# C8G – Complement component C8 gamma chain, Homo sapiens

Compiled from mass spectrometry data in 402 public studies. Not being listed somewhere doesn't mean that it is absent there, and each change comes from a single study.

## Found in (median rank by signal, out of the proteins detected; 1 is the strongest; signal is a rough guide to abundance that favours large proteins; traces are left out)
surgical drain fluid	#100 of 1700 (1 study)
aortic valve	#210 of 3800 (1 study)
follicular fluid	#99 of 590 (2 studies, 90 to 110)
kidney perfusate	#78 of 310 (1 study)
amniotic fluid	#220 of 1700 (2 studies, 190 to 240)
synovial fluid	#98 of 310 (3 studies, 83 to 140)
wound fluid	#160 of 750 (1 study)
drain fluid	#220 of 1500 (1 study)
articular cartilage	#360 of 3800 (2 studies, 210 to 510)
sonicate fluid	#260 of 1900 (2 studies, 190 to 340)
exhaled breath condensate	#100 of 270 (1 study)
mural thrombus	#260 of 1700 (1 study)
blood serum	#110 of 320 (34 studies, middle half 98 to 130)
blood plasma	#120 of 350 (67 studies, middle half 110 to 140)
seroma fluid	#97 of 210 (1 study)
glomerulus	#360 of 2700 (2 studies, 190 to 520)
thoracic aorta	#620 of 6800 (1 study)
blood plasma (Homo sapiens with Severe acute respiratory syndrome coronavirus 2)	#130 of 290 (1 study)
liver metastasis	#640 of 7000 (1 study)
aqueous humor	#210 of 740 (6 studies, 170 to 300)
femoral artery	#490 of 3600 (1 study)
bile	#370 of 2000 (2 studies, 330 to 410)
mitral valve	#350 of 1900 (2 studies, 220 to 490)
exhaled breath condensate (Homo sapiens with Mycobacterium tuberculosis)	#130 of 240 (1 study)
bronchoalveolar lavage fluid	#360 of 1800 (5 studies, 270 to 1500)
cerebrospinal fluid	#240 of 750 (27 studies, middle half 210 to 320)
platelet-rich fibrin	#120 of 180 (1 study)
dermis	#390 of 1800 (2 studies, 270 to 510)
carotid artery	#330 of 1200 (2 studies, 190 to 470)
vitreous humor	#240 of 600 (4 studies, 94 to 430)
arterial media	#260 of 670 (1 study)
jejunal mucosa	#820 of 6400 (1 study)
glomeruli	#640 of 3800 (2 studies, 210 to 1100)
bronchoalveolar lavage fluid (Homo sapiens with Severe acute respiratory syndrome coronavirus 2)	#280 of 720 (1 study)
nasal secretions	#390 of 1400 (1 study)
heart	#700 of 4200 (3 studies, 270 to 1600)
gingival crevicular fluid	#330 of 880 (1 study)
blood	#310 of 760 (2 studies, 300 to 320)
carotid atherosclerotic plaque	#620 of 3000 (2 studies, 320 to 930)
intervertebral disc	#430 of 1400 (1 study)
trigeminal ganglion	#590 of 2300 (1 study)
abdominal aorta	#310 of 600 (1 study)
olfactory mucosa	#780 of 3300 (1 study)
pancreatic tumor stroma	#610 of 1900 (1 study)
breast	#910 of 4200 (4 studies, 760 to 1500)
left atrial appendage	#660 of 2200 (1 study)
dermal interstitial fluid	#430 of 900 (1 study)
intervertebral disc (Homo sapiens with Mycobacterium tuberculosis)	#540 of 1400 (1 study)
feces (microbial community with Homo sapiens)	#600 of 1600 (1 study)
ovary	#770 of 2300 (1 study)
meninges	#850 of 2800 (2 studies, 200 to 1500)
outer annulus fibrosus	#630 of 1500 (1 study)
pancreatic stroma	#1200 of 5300 (1 study)
myocardium	#950 of 2800 (1 study)
adrenal gland	#1400 of 6300 (3 studies, 790 to 1700)
pleura	#1400 of 5500 (1 study)
infrarenal aorta	#890 of 2300 (1 study)
mature scar	#720 of 1400 (1 study)
tear fluid	#1100 of 3000 (5 studies, 800 to 1300)
sputum	#620 of 960 (1 study)
synovial membrane	#1700 of 7000 (1 study)
glioblastoma	#1300 of 4300 (2 studies, 1300 to 1400)
liver spheroids	#1600 of 5900 (1 study)
sural nerve	#620 of 920 (1 study)
visceral adipose tissue	#940 of 2000 (2 studies, 670 to 1200)
subcutaneous adipose tissue	#1300 of 3600 (2 studies, 960 to 1600)
pancreatic tumor	#1500 of 5100 (4 studies, 930 to 3700)
skin	#1300 of 3400 (10 studies, middle half 910 to 1600)
urinary bladder	#1200 of 3100 (2 studies, 950 to 1500)
left ventricle myocardium	#1100 of 2700 (2 studies, 470 to 1800)
decidua	#960 of 1900 (1 study)
uterine fluid	#1100 of 2400 (1 study)
oral squamous cell carcinoma	#1500 of 4600 (1 study)
thrombus	#1100 of 2300 (1 study)
thyroid gland	#1500 of 4100 (2 studies, 880 to 2100)
fibroblastic foci	#1100 of 2000 (2 studies, 670 to 1400)
melanoma	#1800 of 6100 (2 studies, 800 to 2900)
lung	#1400 of 3400 (7 studies, 640 to 1600)
left atrium	#1700 of 5300 (1 study)
kidney tubulointerstitium	#2000 of 6800 (1 study)
jejunal enterocytes	#2000 of 6200 (1 study)
ocular surface	#1000 of 1600 (1 study)
right atrial appendage	#1600 of 3900 (1 study)
skull	#1700 of 4200 (2 studies, 300 to 3000)
right ventricle myocardium	#1300 of 2600 (1 study)
gingival crevicular fluid (Homo sapiens with microbial community)	#1300 of 2500 (1 study)
breast tumor	#1700 of 4100 (5 studies, 740 to 2600)
lymph node	#1200 of 2000 (1 study)
naive T cells	#2000 of 5400 (1 study)
urine	#1200 of 1900 (4 studies, 680 to 1500)
thyroid	#1200 of 1900 (1 study)
melanoma tumor	#1400 of 2700 (1 study)
kidney cortex	#1900 of 4600 (2 studies, 1800 to 1900)
skull bone marrow	#1800 of 4300 (1 study)
heart left ventricle	#2100 of 5600 (2 studies, 1700 to 2500)
kidney	#1600 of 3000 (6 studies, 640 to 3900)
hepatocyte spheroids	#1600 of 3200 (3 studies, 1500 to 1900)
muscle-tendon tissue	#1600 of 3000 (1 study)
kidney tubules	#2000 of 5000 (1 study)
ovarian tumor	#2500 of 7300 (3 studies, 1800 to 3100)
tonsil	#1400 of 2200 (1 study)
seminal vesicle	#1300 of 1800 (1 study)
right atrium	#2200 of 5200 (2 studies, 1900 to 2500)
lung tumor	#2300 of 5700 (4 studies, 1900 to 3100)
paraganglioma	#1800 of 3500 (1 study)
craniopharyngioma	#1900 of 3600 (1 study)
exocrine pancreas parenchyma	#1600 of 2500 (1 study)
ovarian carcinoma	#2200 of 4400 (1 study)
hepatocytes	#2400 of 5100 (3 studies, 2300 to 2900)
anterior lens capsule	#2500 of 5500 (1 study)
head and neck squamous cell carcinoma tumor	#3300 of 9200 (1 study)
liver	#2400 of 4900 (15 studies, middle half 1900 to 2600)
intestine	#1800 of 2600 (1 study)
colon	#2400 of 4600 (4 studies, 400 to 2600)
rectal cancer	#2300 of 4000 (1 study)
pancreas	#3000 of 6400 (2 studies, 2000 to 3900)
esophagus	#3000 of 5800 (3 studies, 2300 to 4000)
left ventricle	#2700 of 4700 (4 studies, 2300 to 3800)
vertebra bone marrow	#3000 of 5400 (1 study)
metastatic pancreatic ductal adenocarcinoma tumor	#3500 of 7000 (1 study)
brain	#3400 of 6300 (1 study)
colon mucosa	#3000 of 4900 (1 study)
colorectal tumor	#3100 of 5100 (4 studies, 1800 to 4100)
pelvis	#3200 of 5400 (1 study)
pancreatic neuroendocrine neoplasm	#3700 of 7000 (1 study)
prostate	#3200 of 4700 (2 studies, 1800 to 4600)
pelvis bone marrow	#3500 of 5500 (1 study)
exocrine pancreas	#3900 of 6700 (1 study)
tumor	#3800 of 6200 (1 study)
medulloblastoma	#4300 of 7700 (2 studies, 4100 to 4400)
medulloblastoma tumor	#4500 of 8300 (1 study)
Merkel cell carcinoma xenograft tumor (Homo sapiens with Mus musculus)	#5200 of 11000 (1 study)
interventricular septum	#3800 of 5400 (1 study)

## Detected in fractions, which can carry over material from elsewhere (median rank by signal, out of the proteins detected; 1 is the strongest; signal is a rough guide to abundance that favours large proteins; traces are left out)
musculoskeletal amyloidoma, Congo red-positive regions	#33 of 260 (1 study)
blood serum, pH 11 aqueous phase fraction	#28 of 180 (1 study)
blood serum, pH 11 detergent phase fraction	#29 of 160 (1 study)
glomerulus, extracellular matrix-enriched fraction	#80 of 1100 (1 study)
blood plasma, depleted of abundant proteins (Homo sapiens with Salmonella enterica)	#50 of 350 (1 study)
blood plasma, bead-enriched proteins	#42 of 240 (1 study)
pericardial fluid, depleted of abundant proteins	#57 of 380 (1 study)
blood serum, depleted of abundant proteins	#72 of 580 (14 studies, middle half 62 to 83)
blood plasma, depleted of abundant proteins	#72 of 560 (30 studies, middle half 58 to 89)
synovial fluid, depleted of abundant proteins	#58 of 350 (1 study)
amniotic fluid, extracellular vesicles	#200 of 3400 (2 studies, 140 to 250)
kidney machine perfusate, depleted of abundant proteins	#91 of 600 (1 study)
amniotic fluid, depleted of abundant proteins (Homo sapiens with Human cytomegalovirus)	#140 of 960 (1 study)
ascites, extracellular vesicles	#180 of 1600 (2 studies, 140 to 220)
aorta, heparin cation exchange peak	#200 of 1900 (1 study)
ascites, soluble fraction	#92 of 380 (1 study)
kidney tubulointerstitium, extracellular matrix-enriched fraction	#190 of 1500 (1 study)
cerebrospinal fluid, depleted of abundant proteins	#200 of 1400 (2 studies, 160 to 230)
ascites, depleted of abundant proteins	#110 of 420 (1 study)
blood serum, extracellular vesicles (Homo sapiens with Mycobacterium tuberculosis)	#110 of 390 (1 study)
cerebrospinal fluid, extracellular vesicles	#200 of 1300 (1 study)
cerebrospinal fluid, bead-enriched fraction	#170 of 880 (1 study)
blood plasma, extracellular vesicles	#180 of 870 (4 studies, 110 to 520)
aortic valve, core matrisome extract	#170 of 740 (1 study)
blood serum, extracellular vesicles	#160 of 580 (2 studies, 110 to 210)
blood, depleted of abundant proteins	#180 of 710 (1 study)
carotid atherosclerotic plaque, extracellular vesicles	#220 of 980 (2 studies, 180 to 260)
aortic valve, extracellular vesicles	#220 of 900 (1 study)
urine, extracellular vesicles	#300 of 1200 (2 studies, 120 to 480)
lung, extracellular vesicles	#380 of 1800 (1 study)
aorta, whole extract	#330 of 1200 (1 study)
skin, amyloid fibril extract	#420 of 1900 (1 study)
bronchoalveolar lavage fluid, depleted of abundant proteins	#480 of 1700 (1 study)
breast adipose tissue, extracellular vesicles	#640 of 2300 (1 study)

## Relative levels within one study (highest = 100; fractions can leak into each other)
hepatocytes 100, Kupffer cells 8
fractions of aorta: whole extract 100, anion exchange early peak 66, anion exchange late peak 46
fractions of aorta: heparin cation exchange peak 100, whole extract 17, anion exchange late peak 13

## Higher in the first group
serum from human adults | ventilator-associated pneumonia vs healthy controls | 1.7x (n=4)
cerebrospinal fluid from human patients | subarachnoid hemorrhage vs control | 2.1x (n=4)
purified Chlamydia trachomatis L2 elementary bodies after incubation with human serum | normal human serum vs heat-inactivated human serum | quantified only in normal serum (n=3)
laser-microdissected glomeruli from formalin-fixed kidney biopsies of people | dense deposit disease vs C3 glomerulonephritis | 2.8x (n=12)
left ventricular myocardium of adult women | non-peripartum cardiomyopathy vs healthy donors | 1.6x (n=4)
3D spheroids of primary human hepatocytes | two weeks vs one week in culture, untreated | 1.9x (n=3)
intestinal biopsies (ileum or colon) from newly diagnosed, treatment-naive patients and healthy controls | Crohn's disease vs healthy control | 1.8x (n=67)
human jejunal enteroids derived from adult stem cells | apical-out suspension culture vs Matrigel culture, both in differentiation medium for 6 days | quantified only in Apical-out enteroids (n=4)
formalin-fixed paraffin-embedded pancreas tissue from people | pancreatoblastoma vs normal | 3.7x (n=9)
formalin-fixed paraffin-embedded pancreas tissue from people | pancreatic ductal adenocarcinoma vs normal | 7x (n=9)
laser-microdissected cells from formalin-fixed prostate tissue of a patient with signet ring cell carcinoma | signet ring carcinoma cells vs non-cancerous epithelial cells | 2.6x (n=3)
urine of adult people | CKD stage 5 vs healthy controls | 53x (n=6)
urine of adult people | CKD stage 5 vs CKD stage 1 | 29x (n=9)
urine of people in living kidney transplantation | recipients 4 weeks after transplantation vs donors before transplantation | 12x (n=23)
urine of people in living kidney transplantation | recipients 1 year after transplantation vs donors before transplantation | 7.4x (n=4)
tissue-engineered human veins | reconditioning with whole blood vs decellularized | 2.7x (n=15)
vitreous humor of patients undergoing vitrectomy, depleted of abundant proteins | proliferative diabetic retinopathy vs idiopathic epiretinal membrane | 1.7x (n=4)
vitreous humor of patients undergoing vitrectomy, depleted of abundant proteins | proliferative diabetic retinopathy vs age-related macular degeneration | 1.6x (n=3)

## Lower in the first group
adrenal gland tissue from children | adrenocortical tumour vs normal adrenal tissue | 2.2x (n=32)
amniotic fluid supernatant from human fetal pregnancies | myelomeningocele vs healthy fetuses | 1.6x (n=18)
large extracellular vesicles isolated from blood plasma of healthy adults | 7 days storage vs immediate processing, citrate tube | 5.4x (n=3)
surgically resected breast tissue from patients with triple-negative breast cancer | triple-negative breast tumor vs matched adjacent non-tumor tissue | 2.7x (n=9)
human carotid artery tissue | complicated lesion vs atheromatous plaque | quantified only in Atheroma (n=5)
skin tape strips from adults with moderate-to-severe atopic dermatitis, abrocitinib arm | abrocitinib 4 weeks vs before treatment, lesional skin | 2.3x (n=11)

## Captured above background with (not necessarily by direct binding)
Strep-Tactin pull-downs from pooled human blood plasma | streptolysin O pull-down vs GFP alone, undiluted plasma | quantified only in SLO undiluted (n=3, technical repeats)

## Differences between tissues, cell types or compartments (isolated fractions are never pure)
guanidine-HCl extracts of thoracic aortic aneurysm tissue from patients | anion exchange late peak vs protein extract | 2.2x lower (n=3)
guanidine-HCl extracts of thoracic aortic aneurysm tissue from patients | heparin cation exchange peak vs protein extract | 5x higher (n=4)
Homo sapiens ascites | EV-rich SEC fraction vs bulk protein SEC fraction | 4.5x lower (n=12)
Homo sapiens blood plasma | extracellular vesicles vs neat plasma | 2.9x lower (n=2, technical repeats)
Homo sapiens | hepatic stellate cells vs hepatocytes | quantified only in Hepatocytes (n=3)
Homo sapiens | liver sinusoidal endothelial cells vs hepatocytes | quantified only in Hepatocytes (n=3)
laser-microdissected formalin-fixed paraffin-embedded lung sections from people with idiopathic pulmonary fibrosis | blood vessels vs alveoli | 5.5x higher (n=3)
Homo sapiens | stroma vs tumor epithelium | 8.4x higher (n=15)
Homo sapiens | subacromial bursa vs supraspinatus tendon | 2.6x lower (n=7)